**Homo sapiens LAMC3, Laminin subunit gamma-3 [Q9Y6N6]**

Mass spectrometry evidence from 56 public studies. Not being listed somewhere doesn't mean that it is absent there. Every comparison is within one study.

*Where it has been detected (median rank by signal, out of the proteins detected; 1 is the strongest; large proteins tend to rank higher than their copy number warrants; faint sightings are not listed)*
* placental villi  no. 150 of 3200 (1 study)
* placental villi (Homo sapiens with Zika virus)  no. 230 of 3200 (1 study)
* medulloblastoma tumor  no. 890 of 8300 (1 study)
* medulloblastoma  no. 890 of 7700 (2 studies, 870 to 900)
* thoracic aorta  no. 890 of 6800 (1 study)
* exocrine pancreas  no. 1100 of 6700 (1 study)
* adrenal gland  no. 1100 of 6900 (2 studies, 880 to 1300)
* pancreatic islets  no. 1200 of 5800 (2 studies, 1200 to 1300)
* craniopharyngioma  no. 990 of 3600 (1 study)
* high-grade glioma  no. 1100 of 3500 (2 studies, 80 to 2100)
* amniotic fluid  no. 920 of 1700 (2 studies, 900 to 930)
* testis  no. 1000 of 2000 (1 study)
* placenta  no. 1200 of 2500 (1 study)
* iPSC-derived cardioids  no. 1700 of 4600 (1 study)
* exocrine pancreas parenchyma  no. 1200 of 2500 (1 study)
* breast  no. 2200 of 7300 (1 study)
* cerebrospinal fluid  no. 1100 of 1600 (3 studies, 790 to 1100)
* pancreatic tumor  no. 2500 of 8200 (2 studies, 2100 to 2900)
* lentoid bodies  no. 2700 of 8700 (1 study)
* kidney  no. 2700 of 6400 (1 study)
* hCMEC/D3 cells  no. 2000 of 3200 (1 study)
* astrocytes  no. 2700 of 5600 (1 study)
* iPSC-derived cardiomyocytes  no. 4000 of 11000 (1 study)
* LM3 cells  no. 2800 of 5300 (1 study)
* astrocytes (Homo sapiens with Severe acute respiratory syndrome coronavirus 2)  no. 2900 of 5600 (1 study)
* astrocytes (Homo sapiens with Human immunodeficiency virus 1 with Severe acute respiratory syndrome coronavirus 2)  no. 3100 of 5600 (1 study)
* hESC-derived organoids  no. 3700 of 7200 (1 study)
* glioblastoma  no. 4000 of 8300 (2 studies, 1500 to 6600)
* white matter  no. 3800 of 6900 (1 study)
* substantia nigra  no. 3300 of 5200 (1 study)
* pancreatic stroma  no. 3400 of 5300 (1 study)
* bile duct  no. 3200 of 4600 (1 study)
* choroid plexus organoids  no. 4000 of 6300 (1 study)
* induced pluripotent stem cells  no. 4500 of 7800 (1 study)
* embryonic stem cells  no. 4500 of 6900 (1 study)
* HEK293 cells  no. 4900 of 7200 (1 study)
* lung  no. 5800 of 9800 (2 studies, 4600 to 7100)

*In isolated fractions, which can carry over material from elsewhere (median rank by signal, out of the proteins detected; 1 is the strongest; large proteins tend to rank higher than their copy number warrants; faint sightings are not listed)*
* placenta, extracellular matrix  no. 57 of 1100 (1 study)
* cerebral cortex, microvessels  no. 280 of 6100 (1 study)
* brain, extracellular matrix  no. 340 of 1200 (1 study)

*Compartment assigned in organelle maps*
* nucleus (UniProt gives secreted and extracellular space)  NCI-H1975 cells

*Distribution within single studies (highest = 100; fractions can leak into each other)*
* HCC1569 cells 100, BT-549 cells 19, HCC1937 cells 18, HCC1954 cells 16, down to MCF7 cells 11

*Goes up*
* differentiated glioma cells vs glioma stem-like cells — conditioned medium of patient-derived human glioblastoma cell lines MGG4, MGG6 and MGG8 — quantified only in differentiated cells (n=3)
* day 1 vs day 0 of neuronal differentiation — H9 human embryonic stem cells differentiating into induced neurons by NGN2 induction — 1.7-fold (n=2)
* severe alcohol-related hepatitis vs alcohol-related cirrhosis — RIPA-soluble protein fraction of human liver tissue — 2.2-fold (n=12)

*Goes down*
* adrenocortical tumour vs normal adrenal tissue — adrenal gland tissue from children — 2.3-fold (n=32)
* about 26 weeks vs about 20 weeks of gestation — albumin-depleted amniotic fluid from pregnant women — 1.9-fold (n=7)
* about 31-33 weeks vs about 20 weeks of gestation — albumin-depleted amniotic fluid from pregnant women — 2-fold (n=7)
* HIV-1 and SARS-CoV-2 co-infection vs mock — primary human brain astrocytes cultured from healthy cortical tissue — 1.4-fold (n=3)
* triple-negative breast tumor vs matched adjacent non-tumor tissue — surgically resected breast tissue from patients with triple-negative breast cancer — 2.8-fold (n=9)
* neoplastic parenchyma vs histologically healthy acinar parenchyma — microdissected parenchymal regions of pancreas from pancreatic ductal adenocarcinoma patients — 14-fold (n=9)
* Torin2 (24 h) vs DMSO — human HMC3 microglial cells — 1.7-fold (n=3)
* induced hepatocytes vs iPSCs, both control — induced hepatocytes differentiated from human iPSCs in culture vs human induced pluripotent stem cells — quantified only in iPSC control (n=5)
* day 2 vs day 0 of neuronal differentiation — H9 human embryonic stem cells differentiating into induced neurons by NGN2 induction — 1.3-fold (n=2)
* day 4 vs day 0 of neuronal differentiation — H9 human embryonic stem cells differentiating into induced neurons by NGN2 induction — 3.7-fold (n=2)
* day 6 vs day 0 of neuronal differentiation — H9 human embryonic stem cells differentiating into induced neurons by NGN2 induction — 4.2-fold (n=2)
* day 8 vs day 0 of neuronal differentiation — H9 human embryonic stem cells differentiating into induced neurons by NGN2 induction — 4.1-fold (n=2); this study has 2 more such comparisons
* day 14 of neuronal induction vs undifferentiated iPSCs — human iPSC-derived cells carrying doxycycline-inducible NGN2, cultured feeder-free — quantified only in iPSC (n=3)
* hepatocellular carcinoma vs intrahepatic cholangiocarcinoma on normal liver — fresh-frozen tumour tissue from patients with liver or bile duct cancers — 5.6-fold (n=6)

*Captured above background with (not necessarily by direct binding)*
* AFG3L2 E408Q-His pull-down vs cells without His-tagged bait — anti-His pull-downs from human HEK293T Flp-In T-REx cells after DSP cross-linking and digitonin lysis — 3.5-fold (n=4)

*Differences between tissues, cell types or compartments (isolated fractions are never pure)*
* isolated cerebral vessels vs bulk cortical tissue — cortical brain tissue of healthy adult humans — 4.7-fold higher (n=4)
* extracellular vesicles vs input CSF — Homo sapiens cerebrospinal fluid — 12-fold higher (n=2, technical repeats)

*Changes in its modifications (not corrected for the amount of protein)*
* S1521 and/or S1524 phosphorylation (Q9Y6N6): LB-100 (4 µM, 12 h) vs untreated — human SW-480 colorectal adenocarcinoma cells — 1.8-fold higher (n=4)